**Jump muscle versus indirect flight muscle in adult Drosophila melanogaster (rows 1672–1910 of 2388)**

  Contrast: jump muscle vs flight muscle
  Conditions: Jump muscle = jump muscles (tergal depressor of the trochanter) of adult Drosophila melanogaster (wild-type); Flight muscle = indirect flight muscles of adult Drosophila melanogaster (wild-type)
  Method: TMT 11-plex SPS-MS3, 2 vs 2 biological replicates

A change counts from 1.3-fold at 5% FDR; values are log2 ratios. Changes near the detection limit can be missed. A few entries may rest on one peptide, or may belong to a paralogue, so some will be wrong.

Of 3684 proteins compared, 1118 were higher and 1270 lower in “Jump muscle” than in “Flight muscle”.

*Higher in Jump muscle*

| gene name | description | log2 ratio | replicates agreeing |
| --- | --- | --- | --- |
| MAP1A | Methionine aminopeptidase | +0.6 | 2/2 |
| Psa | Puromycin-sensitive aminopeptidase | +0.6 | 2/2 |
| CG4038 | H/ACA ribonucleoprotein complex subunit | +0.6 | 2/2 |
| Pdi | Protein disulfide-isomerase | +0.6 | 2/2 |
| BI-1 | Bax Inhibitor-1, isoform B | +0.6 | 2/2 |
| RpS21 | 40S ribosomal protein S21 | +0.6 | 2/2 |
| BcDNA:GH23906 | Uncharacterized protein, isoform T | +0.6 | 2/2 |
| DmRH27 | ATP-dependent RNA helicase DDX42 | +0.6 | 2/2 |
| CG8021-RA | IP20449p | +0.6 | 2/2 |
| CCT7 | T-complex protein 1 subunit eta | +0.6 | 2/2 |
| Dmel\CG8547 | Uncharacterized protein, isoform C | +0.6 | 2/2 |
| Dmel\CG3984 | Uncharacterized protein | +0.6 | 2/2 |
| Bap170 | BcDNA.GH12174 | +0.6 | 2/2 |
| Pvr | PDGF-and VEGF-receptor related, isoform E | +0.6 | 2/2 |
| HDC00216 | HDC00216 | +0.6 | 2/2 |
| mlt | GH13040p | +0.6 | 2/2 |
| Psi | P-element somatic inhibitor, isoform C | +0.6 | 2/2 |
| fdl-RB | FI19378p1 | +0.6 | 2/2 |
| Aprt | Adenine phosphoribosyltransferase, isoform C | +0.6 | 2/2 |
| Dmel\CG12024 | Uncharacterized protein, isoform C | +0.6 | 2/2 |
| Dmel\CG17271 | Uncharacterized protein, isoform A | +0.6 | 2/2 |
| gukh | GUK-holder, isoform E | +0.6 | 2/2 |
| CG9901 | Actin-related protein 2 | +0.6 | 2/2 |
| Ask1 | DASK1 | +0.6 | 2/2 |
| ltl | FI03225p | +0.6 | 2/2 |
| CG12288 | GM13065p | +0.6 | 2/2 |
| Dmel\CG1416 | LD43819p | +0.6 | 2/2 |
| Tor | Target for rapamycin | +0.6 | 2/2 |
| EndoGI | Endonuclease G inhibitor, isoform A | +0.6 | 2/2 |
| BcDNA:LP01642 | GEO09033p1 | +0.6 | 2/2 |
| CK01296 | Translocon-associated protein subunit gamma | +0.6 | 2/2 |
| GstE2 | Glutathione S transferase E2 | +0.6 | 2/2 |
| Gs1 | Glutamine synthetase | +0.6 | 2/2 |
| Tat | Tyrosine aminotransferase | +0.6 | 2/2 |
| BEST:GH12586 | IP01061p | +0.6 | 2/2 |
| mon2 | Monensin sensitivity 2, isoform C | +0.6 | 2/2 |
| Mical | Molecule interacting with CasL, isoform K | +0.6 | 2/2 |
| cPges | Cytosolic Prostaglandin E synthase | +0.6 | 2/2 |
| CG31990 | U6 snRNA-associated Sm-like protein LSm4 | +0.6 | 2/2 |
| Dmel\CG9752 | Queuosine salvage protein | +0.6 | 2/2 |
| homer-RB | LD02487p | +0.6 | 2/2 |
| A0A1B2AK30 | GEO13371p1 | +0.6 | 2/2 |
| Kap-alpha1 | Importin subunit alpha | +0.6 | 2/2 |
| Dmel\CG5316 | Aprataxin, isoform E | +0.6 | 2/2 |
| nonA | No on or off transient A, isoform D | +0.6 | 2/2 |
| Alsin2 | Putative RNA-binding protein Alsin2 | +0.6 | 2/2 |
| Klp61F | Microtubule dependent motor protein | +0.6 | 2/2 |
| CCT1 | Chaperonin containing TCP1 subunit 1, isoform B | +0.6 | 2/2 |
| glo | AT27789p | +0.6 | 2/2 |
| Dnah3 | Dynein, axonemal, heavy chain 3, isoform D | +0.6 | 2/2 |
| nec | GH10112p | +0.6 | 2/2 |
| CG9917-RA | GM03616p | +0.6 | 2/2 |
| CG32566 | Uncharacterized protein, isoform C | +0.6 | 2/2 |
| crp | Activator protein 4 | +0.6 | 2/2 |
| CCT8 | Chaperonin containing TCP1 subunit 8 | +0.6 | 2/2 |
| Dmel\CG43402 | MIP12608p | +0.6 | 2/2 |
| Bx42 | Bx42, isoform B | +0.6 | 2/2 |
| Act5C | Actin 5C, isoform E | +0.6 | 2/2 |
| Dmel\CG5149 | MTOR-associated protein MEAK7 | +0.6 | 2/2 |
| Vps4 | vesicle-fusing ATPase | +0.6 | 2/2 |
| Act57B-RA | LD47405p | +0.6 | 2/2 |
| Zasp52 | Z band alternatively spliced PDZ-motif protein 52, isoform Q | +0.6 | 2/2 |
| Dmel\CG14688 | Phytanoyl-CoA dioxygenase domain containing 1 | +0.6 | 2/2 |
| GstD9-RA | AT21115p | +0.6 | 2/2 |
| CG7484 | CG7484 protein | +0.6 | 2/2 |
| Prosbeta2 | Proteasome subunit beta | +0.6 | 2/2 |
| Q6IDD3 | AT13084p | +0.6 | 2/2 |
| CT9987 | GH07301p | +0.6 | 2/2 |
| Dmel\CG15203 | Uncharacterized protein, isoform A | +0.6 | 2/2 |
| Tg | Transglutaminase, isoform B | +0.6 | 2/2 |
| l(2)34Fc | Lethal (2) 34Fc, isoform B | +0.6 | 2/2 |
| Gel | Gelsolin, isoform J | +0.6 | 2/2 |
| Nf1 | Neurofibromin 1, isoform E | +0.6 | 2/2 |
| Eig71Ea-RA | MIP29511p | +0.6 | 2/2 |
| Clic | Chloride intracellular channel Clic | +0.6 | 2/2 |
| Gabat | Gamma-aminobutyric acid transaminase, isoform A | +0.6 | 2/2 |
| Nopp140 | Nopp140-like nucleolar protein | +0.6 | 2/2 |
| SF2 | LD40489p | +0.5 | 2/2 |
| BG:DS00941.11 | GH07914p | +0.5 | 2/2 |
| tacc | Transforming acidic coiled-coil protein, isoform K | +0.5 | 2/2 |
| eff | Effete, isoform B | +0.5 | 2/2 |
| Mnr | GH09530p | +0.5 | 2/2 |
| Usp10 | ubiquitinyl hydrolase 1 | +0.5 | 2/2 |
| Tap42 | LD07294p | +0.5 | 2/2 |
| wupA | Troponin I | +0.5 | 2/2 |
| temp | LD45906p | +0.5 | 2/2 |
| Yp3-RA | FI02182p | +0.5 | 2/2 |
| mira | LD02989p | +0.5 | 2/2 |
| Dmel\CG14651 | Sterile affecting ciliogenesis | +0.5 | 2/2 |
| CG33303-RA | Dolichyl-diphosphooligosaccharide--protein glycosyltransferase subunit 1 | +0.5 | 2/2 |
| Sap-r | BcDNA.GH08312 | +0.5 | 2/2 |
| RagC-D | GH16429p | +0.5 | 2/2 |
| btz | Barentsz, isoform A | +0.5 | 2/2 |
| rhea | Rhea, isoform B | +0.5 | 2/2 |
| Rpn13 | Regulatory particle non-ATPase 13, isoform G | +0.5 | 2/2 |
| kune | RH22958p | +0.5 | 2/2 |
| Srrm1 | Serine/arginine repetitive matrix protein 1 | +0.5 | 2/2 |
| Dmel\CG18661 | Uncharacterized protein, isoform B | +0.5 | 2/2 |
| igl | GEO06276p1 | +0.5 | 2/2 |
| SmydA-1 | GH11294p | +0.5 | 2/2 |
| EG:103E12.2 | EG:103E12.2 protein | +0.5 | 2/2 |
| Idgf3 | Imaginal disc growth factor 3, isoform D | +0.5 | 2/2 |
| Usp7 | Ubiquitin-specific protease 7, isoform C | +0.5 | 2/2 |
| CG1560 | CG1560 | +0.5 | 2/2 |
| STUB1 | Hsp70-interacting protein | +0.5 | 2/2 |
| CG8113 | Uncharacterized protein, isoform G | +0.5 | 2/2 |
| Cpr64Aa | Cuticular protein 64Aa | +0.5 | 2/2 |
| gfzf | GST-containing FLYWCH zinc-finger protein | +0.5 | 2/2 |
| CG10616-RA | FI03659p | +0.5 | 2/2 |
| SPARC | BM-40 | +0.5 | 2/2 |
| Dmel\CG14434 | Uncharacterized protein, isoform C | +0.5 | 2/2 |
| OstDelta | Dolichyl-diphosphooligosaccharide--protein glycosyltransferase subunit 2 | +0.5 | 2/2 |
| CAH7 | Carbonic anhydrase | +0.5 | 2/2 |
| Tsp42Eg | Tetraspanin | +0.5 | 2/2 |
| Alg9 | Alpha-1,2-mannosyltransferase Alg9 | +0.5 | 2/2 |
| Mgstl-RA | RH74014p | +0.5 | 2/2 |
| CG1703 | CG1703 | +0.5 | 2/2 |
| Dmel\CG16965 | MIP16835p1 | +0.5 | 2/2 |
| rl-RB | Mitogen-activated protein kinase | +0.5 | 2/2 |

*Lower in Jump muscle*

| gene | protein | log2 ratio | replicates agreeing |
| --- | --- | --- | --- |
| Ldsdh1 | Short-chain dehydrogenase/reductase 3 | -1.0 | 2/2 |
| CG5919-RA | FI02862p | -1.0 | 2/2 |
| Dmel\CG3999 | Glycine cleavage system P protein | -1.0 | 2/2 |
| CG5946 | NADH-cytochrome b5 reductase | -1.0 | 2/2 |
| Fatp1 | Fatty acid (Long chain) transport protein, isoform A | -1.0 | 2/2 |
| Rab1 | FI01544p | -1.0 | 2/2 |
| Ip259 | Ribosome biogenesis protein NSA2 homolog | -1.0 | 2/2 |
| Dap160 | Dynamin associated protein 160, isoform G | -1.0 | 2/2 |
| awd | Nucleoside diphosphate kinase | -1.0 | 2/2 |
| slgA | Proline dehydrogenase | -1.0 | 2/2 |
| mge | Mitochondrial import receptor subunit TOM22 homolog | -1.0 | 2/2 |
| Osi22 | Osiris 22 | -1.0 | 2/2 |
| CG12105 | CG12105 | -1.0 | 2/2 |
| RpL13A | Ribosomal protein L13A, isoform C | -1.0 | 2/2 |
| AP-1-2beta | AP complex subunit beta | -1.0 | 2/2 |
| Dmel\CG14445 | MIP03678p | -1.0 | 2/2 |
| Q6BCZ0 | CG7415 | -1.0 | 2/2 |
| mRpS18A | Large ribosomal subunit protein mL66 | -1.0 | 2/2 |
| Gp150 | Gp150, isoform E | -1.0 | 2/2 |
| CG5618 | dipeptidyl-peptidase III | -1.0 | 2/2 |
| CG3869 | CG3869 | -1.0 | 2/2 |
| Gfat1 | Glucosamine--fructose-6-phosphate aminotransferase | -1.0 | 2/2 |
| Dmel\CG6000 | Uncharacterized protein, isoform C | -1.0 | 2/2 |
| Dmel\CG3107 | Presequence protease, mitochondrial | -1.0 | 2/2 |
| CG1317 | RING-type E3 ubiquitin transferase | -1.0 | 2/2 |
| Cht5 | Chitinase 5 | -1.0 | 2/2 |
| Dmel\CG1532 | Uncharacterized protein, isoform A | -1.0 | 2/2 |
| l(2)09851 | Lethal (2) 09851, isoform A | -1.0 | 2/2 |
| Nt5a | 5'-nucleotidase domain-containing protein 1 | -1.0 | 2/2 |
| AAF46536 | Uncharacterized protein, isoform D | -1.0 | 2/2 |
| Tsp42El | Tetraspanin | -1.0 | 2/2 |
| SerRS-m | Seryl-tRNA synthetase | -1.0 | 2/2 |
| Mapmodulin | Mapmodulin, isoform D | -1.0 | 2/2 |
| Cpr67B | Cuticular protein 67B | -1.0 | 2/2 |
| Indy | I'm not dead yet, isoform D | -1.0 | 2/2 |
| Dmel\CG1307 | peptidyl-tRNA hydrolase | -1.0 | 2/2 |
| RpS5a | Ribosomal protein S5a, isoform B | -1.0 | 2/2 |
| Spn55B | SD11922p | -1.0 | 2/2 |
| Mdh1 | Malate dehydrogenase | -0.9 | 2/2 |
| Dmel\CG13369 | Ribokinase | -0.9 | 2/2 |
| hebe | GH10642p | -0.9 | 2/2 |
| sinu | Sinuous | -0.9 | 2/2 |
| mRpL53 | Mitochondrial ribosomal protein L53 | -0.9 | 2/2 |
| CG18490 | RE33713p | -0.9 | 2/2 |
| A0A1B3Q3M8 | GEO10350p1 | -0.9 | 2/2 |
| Gs1l | GS1-like, isoform B | -0.9 | 2/2 |
| H7BWR6 | Malic enzyme | -0.9 | 2/2 |
| Cep164 | Centrosomal protein 164, isoform A | -0.9 | 2/2 |
| CG11257-RA | IP11815p1 | -0.9 | 2/2 |
| Men | Malic enzyme | -0.9 | 2/2 |
| Dmel\CG17549 | Uncharacterized protein, isoform B | -0.9 | 2/2 |
| Dmel\CG8519 | small monomeric GTPase | -0.9 | 2/2 |
| sra | Sarah, isoform B | -0.9 | 2/2 |
| ImpL3 | L-lactate dehydrogenase | -0.9 | 2/2 |
| sgll | Sugarlethal, isoform B | -0.9 | 2/2 |
| AspRS | Aspartyl-tRNA synthetase, isoform A | -0.9 | 2/2 |
| wds | Will die slowly, isoform B | -0.9 | 2/2 |
| CG7461-RB | RH10980p | -0.9 | 2/2 |
| Pect | Phosphoethanolamine cytidylyltransferase, isoform D | -0.9 | 2/2 |
| Dmel\CG11601 | AT02829p | -0.9 | 2/2 |
| CG9511 | RH51491p | -0.9 | 2/2 |
| mRpL43 | Mitochondrial ribosomal protein L43 | -0.9 | 2/2 |
| Jhbp7 | Juvenile hormone binding protein 7 | -0.9 | 2/2 |
| CG5414-RA | MIP10137p | -0.9 | 2/2 |
| Dmel\CG8199 | 2-oxoisovalerate dehydrogenase subunit alpha | -0.9 | 2/2 |
| Tom70 | FI03495p | -0.9 | 2/2 |
| CG42236-RD | RH09117p | -0.9 | 2/2 |
| Dmel\CG32473 | Aminopeptidase | -0.9 | 2/2 |
| Elp5 | Elongator complex protein 5 | -0.9 | 2/2 |
| Rab11 | Rab11 | -0.9 | 2/2 |
| Cyp313a1-RA | MIP05930p | -0.9 | 2/2 |
| Sip1 | GH04176p | -0.9 | 2/2 |
| anon-WO0140519.24 | Aminopeptidase | -0.9 | 2/2 |
| Dmel\CG4998 | Phenoloxidase-activating factor 2 | -0.9 | 2/2 |
| Dmel\CG12746 | RE23632p | -0.9 | 2/2 |
| CG13422-RA | MIP32353p1 | -0.9 | 2/2 |
| CG31959 | Uncharacterized protein, isoform H | -0.9 | 2/2 |
| myo | LD29161p | -0.9 | 2/2 |
| peo | Protein pendolino | -0.9 | 2/2 |
| CG14292-RA | LP20351p | -0.9 | 2/2 |
| Prip | LD27313p | -0.9 | 2/2 |
| Dmel\CG9184 | RE25907p | -0.9 | 2/2 |
| Dmel\CG14778 | Protein sym1 | -0.9 | 2/2 |
| Dmel\CG15040 | Uncharacterized protein | -0.9 | 2/2 |
| Dmel\CG31676 | GEO08323p1 | -0.9 | 2/2 |
| pix | Protein Pixie | -0.9 | 2/2 |
| Vps35 | Vacuolar protein sorting-associated protein 35 | -0.9 | 2/2 |
| e(y)1 | RE24789p | -0.9 | 2/2 |
| pn | Prune | -0.9 | 2/2 |
| whd | carnitine O-palmitoyltransferase | -0.9 | 2/2 |
| Agpat3 | 1-Acylglycerol-3-phosphate O-acyltransferase 3, isoform A | -0.9 | 2/2 |
| Dmel\CG7560 | GH04035p | -0.9 | 2/2 |
| CG6718 | phospholipase A2 | -0.9 | 2/2 |
| Tps1 | BcDNA.GH08860 | -0.9 | 2/2 |
| Mtpalpha | Mitochondrial trifunctional protein alpha subunit, isoform B | -0.9 | 2/2 |
| ImpE1 | Ecdysone-inducible gene E1 | -0.9 | 2/2 |
| Sord2 | Sorbitol dehydrogenase | -0.9 | 2/2 |
| Vps29 | Vacuolar protein sorting-associated protein 29 | -0.9 | 2/2 |
| Dmel\CG13126 | RE01590p | -0.9 | 2/2 |
| Fdx2 | Adrenodoxin-like protein 2, mitochondrial | -0.9 | 2/2 |
| sgg | Shaggy, isoform J | -0.9 | 2/2 |
| RpL10Ab | Large ribosomal subunit protein uL1 | -0.9 | 2/2 |
| betaggt-II | Geranylgeranyl transferase type-2 subunit beta | -0.9 | 2/2 |
| CT35580 | LD10349p | -0.9 | 2/2 |
| Arf79F | ADP ribosylation factor at 79F, isoform J | -0.8 | 2/2 |
| Mon1 | Vacuolar fusion protein MON1 homolog | -0.8 | 2/2 |
| ClC-a | Chloride channel-a, isoform I | -0.8 | 2/2 |
| Mfe2 | Peroxisomal multifunctional enzyme type 2, isoform B | -0.8 | 2/2 |
| lincRNA.840 | Uncharacterized protein, isoform E | -0.8 | 2/2 |
| CT16187 | 3-hydroxyisobutyryl-CoA hydrolase, mitochondrial | -0.8 | 2/2 |
| Mccc1 | Methylcrotonoyl-CoA carboxylase 1, isoform B | -0.8 | 2/2 |
| Lcp65Ad | LP05231p | -0.8 | 2/2 |
| RpS15Aa | GEO07866p1 | -0.8 | 2/2 |
| Imp | IGF-II mRNA-binding protein, isoform K | -0.8 | 2/2 |
| Fhos | Formin homology 2 domain containing, isoform I | -0.8 | 2/2 |
| Dtg | LP04345p | -0.8 | 2/2 |
| Syx7 | LD23667p | -0.8 | 2/2 |
| Dmel\CG8132 | omega-amidase | -0.8 | 2/2 |
| Synj | phosphoinositide 5-phosphatase | -0.8 | 2/2 |
| LpR1 | Lipophorin receptor 1, isoform K | -0.8 | 2/2 |